Zinc metalloproteinase nas-9 (nas-9), Caenorhabditis elegans

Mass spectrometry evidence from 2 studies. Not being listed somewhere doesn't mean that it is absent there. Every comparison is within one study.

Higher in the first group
insoluble protein aggregates from Caenorhabditis elegans | day 6 vs day 0, wild type | quantified only in wt D6 (n=3)
whole adult Caenorhabditis elegans worms fed E. coli HT115 | ncl-1 RNAi vs control RNAi at adult day 12 | 1.5-fold (n=5)
whole adult Caenorhabditis elegans worms fed E. coli HT115 | adult day 12 vs adult day 2, both control RNAi | 1.6-fold (n=5)